Title: Macaca mulatta EGK_07989 – Alpha-2-antiplasmin

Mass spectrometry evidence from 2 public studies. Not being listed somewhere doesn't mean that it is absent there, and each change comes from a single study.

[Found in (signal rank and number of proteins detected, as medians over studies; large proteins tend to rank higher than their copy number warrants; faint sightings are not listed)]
- aqueous humor: rank 75 of 170 (1 study)

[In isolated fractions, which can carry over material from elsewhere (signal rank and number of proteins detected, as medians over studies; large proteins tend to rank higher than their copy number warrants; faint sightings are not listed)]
- blood plasma, depleted of abundant proteins: rank 56 of 300 (1 study)

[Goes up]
- rejection ongoing vs surviving non-rejected graft [aqueous humor of rhesus macaques with porcine corneal xenografts]: 3.1-fold (n=5)
- graft rejection vs surviving non-rejected graft [aqueous humor of rhesus macaques with porcine corneal xenografts]: 2.7-fold (n=5)